## Cirhin (CIRH1A), Homo sapiens [H3BSH7]

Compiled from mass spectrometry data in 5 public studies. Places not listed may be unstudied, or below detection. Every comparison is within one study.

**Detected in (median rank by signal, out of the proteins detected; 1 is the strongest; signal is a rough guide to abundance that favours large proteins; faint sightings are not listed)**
proximal tubular epithelial cells — #1600 of 6400 (1 study)
ARPE-19 cells — #2100 of 8300 (1 study)
BT-20 cells — #2200 of 8100 (1 study)
Hs 578T cells — #1900 of 5800 (1 study)
prefrontal cortex — #6000 of 8500 (1 study)

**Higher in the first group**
human MDA-MB-231BR breast cancer cells | Plasmax vs DMEM culture medium | quantified only in Plasmax (n=3)